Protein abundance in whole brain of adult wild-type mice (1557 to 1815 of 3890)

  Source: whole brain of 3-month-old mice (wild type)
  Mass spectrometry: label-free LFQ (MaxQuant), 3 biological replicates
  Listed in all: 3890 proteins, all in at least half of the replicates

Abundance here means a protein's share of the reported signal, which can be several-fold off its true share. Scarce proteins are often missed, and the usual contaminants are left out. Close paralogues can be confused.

rank	gene	name	share (ppm)
1557	Mapk10/Mapk8	Mitogen-activated protein kinase 10	73
1558	Gak	Cyclin-G-associated kinase	73
1559	Coro7	Coronin-7	73
1560	Macroh2a2	Core histone macro-H2A.2	73
1561	Rnf14	E3 ubiquitin-protein ligase RNF14	73
1562	Asap1	Arf-GAP with SH3 domain, ANK repeat and PH domain-containing protein 1	73
1563	Lrrc57	Leucine-rich repeat-containing protein 57	72
1564	Htt	Huntingtin	72
1565	Tagln	Transgelin	72
1566	Nampt	Nicotinamide phosphoribosyltransferase	72
1567	Atp6v1g1	V-type proton ATPase subunit G 1	72
1568	Slc27a4	Long-chain fatty acid transport protein 4	72
1569	Lactb	Serine beta-lactamase-like protein LACTB, mitochondrial	72
1570	Ccdc136	Coiled-coil domain-containing protein 136	71
1571	Slc44a1	Choline transporter-like protein 1	71
1572	Penk	Proenkephalin-A	71
1573	Wasf3	Actin-binding protein WASF3	71
1574	Sae1	SUMO-activating enzyme subunit 1	71
1575	Rap1gap2	Rap1 GTPase-activating protein 2	71
1576	Acot2	Acyl-coenzyme A thioesterase 2, mitochondrial	71
1577	Rhot1	Mitochondrial Rho GTPase 1	71
1578	Gabrg2	Gamma-aminobutyric acid receptor subunit gamma-2	71
1579	Nit1	Deaminated glutathione amidase	71
1580	Nmral1	NmrA-like family domain-containing protein 1	70
1581	Gnl1	Guanine nucleotide-binding protein-like 1	70
1582	Rpl14	Large ribosomal subunit protein eL14	70
1583	Gstz1	Maleylacetoacetate isomerase	70
1584	Dbt	Lipoamide acyltransferase component of branched-chain alpha-keto acid dehydrogenase complex, mitochondrial	70
1585	Hcn2	Potassium/sodium hyperpolarization-activated cyclic nucleotide-gated channel 2	70
1586	Snx27	Sorting nexin-27	69
1587	U2af2	Splicing factor U2AF 65 kDa subunit	69
1588	Echdc1	Ethylmalonyl-CoA decarboxylase	69
1589	Fam98b	Protein FAM98B	69
1590	Rbp1	Retinol-binding protein 1	69
1591	Tsnax	Translin-associated protein X	69
1592	Adsl	Adenylosuccinate lyase	69
1593	Cmas	N-acylneuraminate cytidylyltransferase	69
1594	Adss2	Adenylosuccinate synthetase isozyme 2	69
1595	Dhrs4	Dehydrogenase/reductase SDR family member 4	69
1596	Pfas	Phosphoribosylformylglycinamidine synthase	69
1597	Cops8	COP9 signalosome complex subunit 8	68
1598	Pfdn6	Prefoldin subunit 6	68
1599	Tecpr1	Tectonin beta-propeller repeat-containing protein 1	68
1600	Dclk2	Serine/threonine-protein kinase DCLK2	68
1601	Eif3e	Eukaryotic translation initiation factor 3 subunit E	68
1602	Gabbr1	Gamma-aminobutyric acid type B receptor subunit 1	68
1603	Eif3c	Eukaryotic translation initiation factor 3 subunit C	67
1604	Tecr	Very-long-chain enoyl-CoA reductase	67
1605	Ccar2	Cell cycle and apoptosis regulator protein 2	67
1606	Fah	Fumarylacetoacetase	67
1607	Vps50	Syndetin	67
1608	Eif3h	Eukaryotic translation initiation factor 3 subunit H	67
1609	Lrrc47	Leucine-rich repeat-containing protein 47	67
1610	Kpna3	Importin subunit alpha-4	67
1611	Lypla1	Acyl-protein thioesterase 1	66
1612	Apmap	Adipocyte plasma membrane-associated protein	66
1613	Padi2	Protein-arginine deiminase type-2	66
1614	Ppp1r12a	Protein phosphatase 1 regulatory subunit 12A	66
1615	Grid2	Glutamate receptor ionotropic, delta-2	66
1616	Tmed7	Protein Tmed7	66
1617	Grk2	Beta-adrenergic receptor kinase 1	66
1618	Slc25a46	Mitochondrial outer membrane protein SLC25A46	66
1619	Chl1	Neural cell adhesion molecule L1-like protein	66
1620	Cadps2	Calcium-dependent secretion activator 2	66
1621	Ezr	Ezrin	66
1622	Sh3bgrl	Adapter Sh3bgrl	66
1623	Ube3a	Ubiquitin-protein ligase E3A	66
1624	Snta1	Alpha-1-syntrophin	66
1625	Apeh	Acylamino-acid-releasing enzyme	66
1626	Flna	Filamin-A	66
1627	Slc38a3	Sodium-coupled neutral amino acid transporter 3	66
1628	Ruvbl2	RuvB-like 2	66
1629	Brk1	Protein BRICK1	66
1630	Arl6ip5	PRA1 family protein 3	65
1631	Hook3	Protein Hook homolog 3	65
1632	Abce1	ATP-binding cassette sub-family E member 1	65
1633	Nfs1	Cysteine desulfurase	65
1634	Suclg2	Succinate--CoA ligase [GDP-forming] subunit beta, mitochondrial	65
1635	Emc1	ER membrane protein complex subunit 1	65
1636	Scn2b	Sodium channel regulatory subunit beta-2	65
1637	Rangap1	Ran GTPase-activating protein 1	65
1638	Exoc2	Exocyst complex component 2	64
1639	Sik3	Serine/threonine-protein kinase SIK3	64
1640	Fis1	Mitochondrial fission 1 protein	64
1641	Sorbs2	Sorbin and SH3 domain-containing protein 2	64
1642	Uba2	SUMO-activating enzyme subunit 2	64
1643	Wdr13	WD repeat-containing protein 13	64
1644	Rpl36	Large ribosomal subunit protein eL36	64
1645	Kpna4	Importin subunit alpha-3	64
1646	Syt12	Synaptotagmin-12	64
1647	Ephx1	Epoxide hydrolase 1	63
1648	Ciapin1	Anamorsin	63
1649	Snph	Syntaphilin	63
1650	Rps27/Rps27l	Small ribosomal subunit protein eS27	63
1651	Nptx1	Neuronal pentraxin-1	63
1652	Hp1bp3	Heterochromatin protein 1-binding protein 3	63
1653	Ptges2	Prostaglandin E synthase 2	63
1654	Cars1	Cysteine--tRNA ligase, cytoplasmic	63
1655	Bcap31	B-cell receptor-associated protein 31	63
1656	Cit	Citron Rho-interacting kinase	63
1657	Ptpra	Receptor-type tyrosine-protein phosphatase alpha	63
1658	Snu13	NHP2-like protein 1	63
1659	Pycr3	Pyrroline-5-carboxylate reductase 3	63
1660	Tars1	Threonine--tRNA ligase 1, cytoplasmic	63
1661	Camk1d	Calcium/calmodulin-dependent protein kinase type 1D	63
1662	Eftud2	116 kDa U5 small nuclear ribonucleoprotein component	63
1663	Tmed10	Transmembrane emp24 domain-containing protein 10	62
1664	Vps13a	Intermembrane lipid transfer protein VPS13A	62
1665	Numbl	Numb-like protein	62
1666	Mtx1	Metaxin-1	62
1667	Erp29	Endoplasmic reticulum resident protein 29	62
1668	Mras	Ras-related protein M-Ras	62
1669	Timm8a1	Mitochondrial import inner membrane translocase subunit Tim8 A	62
1670	Sult4a1	Sulfotransferase 4A1	62
1671	Ca4	Carbonic anhydrase 4	62
1672	Brcc3	Lys-63-specific deubiquitinase BRCC36	62
1673	Sec13	Protein SEC13 homolog	61
1674	Pck2	Phosphoenolpyruvate carboxykinase [GTP], mitochondrial	61
1675	Tomm22	Mitochondrial import receptor subunit TOM22 homolog	61
1676	Hsdl1	Inactive hydroxysteroid dehydrogenase-like protein 1	61
1677	Nucb1	Nucleobindin-1	61
1678	Gnal	Guanine nucleotide-binding protein G(olf) subunit alpha	61
1679	Rapgef4	Rap guanine nucleotide exchange factor 4	61
1680	Ndufv3	NADH dehydrogenase [ubiquinone] flavoprotein 3, mitochondrial	61
1681	Slc39a10	Zinc transporter ZIP10	61
1682	Copg1	Coatomer subunit gamma-1	61
1683	Eif5	Eukaryotic translation initiation factor 5	61
1684	Ppp6c	Serine/threonine-protein phosphatase 6 catalytic subunit	61
1685	Vps26a	Vacuolar protein sorting-associated protein 26A	61
1686	Lamc1	Laminin subunit gamma-1	61
1687	Lingo1	Leucine-rich repeat and immunoglobulin-like domain-containing nogo receptor-interacting protein 1	61
1688	Cygb	Cytoglobin	61
1689	Cpsf6	Cleavage and polyadenylation specificity factor subunit 6	60
1690	Srgap2	SLIT-ROBO Rho GTPase-activating protein 2	60
1691	Lamb2	Laminin subunit beta-2	60
1692	Gcsh	Glycine cleavage system H protein, mitochondrial	60
1693	Gcn1	Stalled ribosome sensor GCN1	60
1694	Eif3i	Eukaryotic translation initiation factor 3 subunit I	60
1695	Nudt21	Cleavage and polyadenylation specificity factor subunit 5	60
1696	Cyp46a1	Cholesterol 24-hydroxylase	60
1697	Gabarapl2	Gamma-aminobutyric acid receptor-associated protein-like 2	60
1698	Exoc1	Exocyst complex component 1	60
1699	Dpy30	Protein dpy-30 homolog	60
1700	Sub1	Activated RNA polymerase II transcriptional coactivator p15	60
1701	Acads	Short-chain specific acyl-CoA dehydrogenase, mitochondrial	60
1702	Rab3b	Ras-related protein Rab-3B	60
1703	Ppp1r1a	Protein phosphatase 1 regulatory subunit 1A	60
1704	Crkl	Crk-like protein	60
1705	Hip1r	Huntingtin-interacting protein 1-related protein	60
1706	Cpt2	Carnitine O-palmitoyltransferase 2, mitochondrial	60
1707	Arhgap35	Rho GTPase-activating protein 35	60
1708	Rps21	Small ribosomal subunit protein eS21	60
1709	Pitpnm2	Membrane-associated phosphatidylinositol transfer protein 2	60
1710	Gclm	Glutamate--cysteine ligase regulatory subunit	60
1711	Nomo1	BOS complex subunit NOMO1	59
1712	Vta1	Vacuolar protein sorting-associated protein VTA1 homolog	59
1713	Pakap	Protein Pakap	59
1714	Hint3	Adenosine 5'-monophosphoramidase HINT3	59
1715	Prpsap1	Phosphoribosyl pyrophosphate synthase-associated protein 1	59
1716	Ipo9	Importin-9	59
1717	Stx7	Syntaxin-7	59
1718	Fam136a	Protein FAM136A	59
1719	Ndufa11	NADH dehydrogenase [ubiquinone] 1 alpha subcomplex subunit 11	59
1720	Exoc7	Exocyst complex component 7	59
1721	Hnrnph3	MCG11326, isoform CRA_b	59
1722	Nln	Neurolysin, mitochondrial	59
1723	Cpne5	Copine-5	59
1724	Atl2	Atlastin-2	58
1725	Tmpo	Lamina-associated polypeptide 2, isoforms beta/delta/epsilon/gamma	58
1726	Eif3j1/Eif3j2	Eukaryotic translation initiation factor 3 subunit J-A	58
1727	Wasl	Actin nucleation-promoting factor WASL	58
1728	Ak2	Adenylate kinase 2, mitochondrial	58
1729	Arhgap5	Rho GTPase-activating protein 5	58
1730	Txn2	Thioredoxin, mitochondrial	58
1731	Fkbp8	Peptidyl-prolyl cis-trans isomerase FKBP8	58
1732	Glg1	Golgi apparatus protein 1	58
1733	Gnpda1	Glucosamine-6-phosphate deaminase 1	58
1734	Ddc	Aromatic-L-amino-acid decarboxylase	58
1735	Acss1	Acetyl-coenzyme A synthetase 2-like, mitochondrial	58
1736	Gstm7	Glutathione S-transferase Mu 7	58
1737	Stk32c	Serine/threonine-protein kinase 32C	58
1738	Dlgap3	Disks large-associated protein 3	58
1739	H1-4	Histone H1.4	57
1740	Eml1	Echinoderm microtubule-associated protein-like 1	57
1741	Clpp	ATP-dependent Clp protease proteolytic subunit, mitochondrial	57
1742	Nlgn2	Neuroligin-2	57
1743	Etf1	Eukaryotic peptide chain release factor subunit 1	57
1744	Epm2aip1	EPM2A-interacting protein 1	57
1745	Map7d1	MAP7 domain-containing protein 1	57
1746	Grpel1	GrpE protein homolog 1, mitochondrial	57
1747	Astn1	Astrotactin-1	57
1748	Rab4a	Ras-related protein Rab-4A	57
1749	Actr10	Actin-related protein 10	57
1750	Cyb5a	Cytochrome b5	57
1751	Kcnd2	A-type voltage-gated potassium channel KCND2	57
1752	Kcnc3	Voltage-gated potassium channel KCNC3	57
1753	Lrrc7	Leucine-rich repeat-containing protein 7	57
1754	Timm50	Mitochondrial import inner membrane translocase subunit TIM50	57
1755	Tiprl	TIP41-like protein	57
1756	Atg3	Ubiquitin-like-conjugating enzyme ATG3	56
1757	Eif4g3	Eukaryotic translation initiation factor 4 gamma 3	56
1758	Opa3	Optic atrophy 3 protein homolog	56
1759	Timm13	Mitochondrial import inner membrane translocase subunit Tim13	56
1760	Cd82	CD82 antigen	56
1761	Prmt5	Protein arginine N-methyltransferase 5	56
1762	Tfrc	Transferrin receptor protein 1	56
1763	Eml2	Echinoderm microtubule-associated protein-like 2	56
1764	Abhd10	Palmitoyl-protein thioesterase ABHD10, mitochondrial	56
1765	Rap2b	Ras-related protein Rap-2b	56
1766	Snrnp70	U1 small nuclear ribonucleoprotein 70 kDa	56
1767	Mob4	MOB-like protein phocein	56
1768	Bag6	Large proline-rich protein BAG6	55
1769	Sh3bgrl2	SH3 domain-binding glutamic acid-rich-like protein 2	55
1770	Pafah1b3	Platelet-activating factor acetylhydrolase IB subunit alpha1	55
1771	Rabep1	Rab GTPase-binding effector protein 1	55
1772	Ptpn5	Tyrosine-protein phosphatase non-receptor type 5	55
1773	Gabra1	Gamma-aminobutyric acid receptor subunit alpha-1	55
1774	Snx3	Sorting nexin-3	55
1775	Ppp2r5c	Serine/threonine-protein phosphatase 2A 56 kDa regulatory subunit gamma isoform	55
1776	Clasp1	CLIP-associating protein 1	55
1777	Acox1	Peroxisomal acyl-coenzyme A oxidase 1	55
1778	Pld3	5'-3' exonuclease PLD3	55
1779	Camkk1	Calcium/calmodulin-dependent protein kinase kinase 1	55
1780	Comtd1	Catechol O-methyltransferase domain-containing protein 1	55
1781	Cyb5r1	NADH-cytochrome b5 reductase 1	55
1782	Snx4	Sorting nexin-4	55
1783	Mark1	Serine/threonine-protein kinase MARK1	55
1784	Xpo7	Exportin-7	55
1785	Rheb	GTP-binding protein Rheb	54
1786	Gng5	Guanine nucleotide-binding protein G(I)/G(S)/G(O) subunit gamma-5	54
1787	Stub1	E3 ubiquitin-protein ligase CHIP	54
1788	Ppp1cc	Serine/threonine-protein phosphatase PP1-gamma catalytic subunit	54
1789	Aldh18a1	Delta-1-pyrroline-5-carboxylate synthase	54
1790	Ndufa1	NADH dehydrogenase [ubiquinone] 1 alpha subcomplex subunit 1	54
1791	Gdpd1	Lysophospholipase D GDPD1	54
1792	Blvrb	Flavin reductase (NADPH)	54
1793	Rdx	Radixin	54
1794	Celf1	CUGBP Elav-like family member 1	54
1795	Plcl1	Inactive phospholipase C-like protein 1	54
1796	Sh3gl1	Endophilin-A2	54
1797	Pdcd5	Programmed cell death protein 5	53
1798	Mlf2	Myeloid leukemia factor 2	53
1799	Ckap4	Cytoskeleton-associated protein 4	53
1800	Grm2	Metabotropic glutamate receptor 2	53
1801	Nudt2	Bis(5'-nucleosyl)-tetraphosphatase [asymmetrical]	53
1802	Capn5	Calpain-5	53
1803	Mtmr1	Phosphatidylinositol-3-phosphate phosphatase MTMR1	53
1804	Rpl24	Large ribosomal subunit protein eL24	53
1805	Puf60	Poly(U)-binding-splicing factor PUF60	53
1806	Sf3b1	Splicing factor 3B subunit 1	53
1807	Ube2d2/Ube2d3	Ubiquitin-conjugating enzyme E2 D2	53
1808	Pcyox1l	Prenylcysteine oxidase 1-like	53
1809	Slk	STE20-like serine/threonine-protein kinase	53
1810	Tnpo3	Transportin-3	53
1811	Ecpas	Proteasome adapter and scaffold protein ECM29	53
1812	RO60	RNA-binding protein Ro60	53
1813	Nrn1	Neuritin	53
1814	Osbp	Oxysterol-binding protein 1	53
1815	Metap2	Methionine aminopeptidase 2	53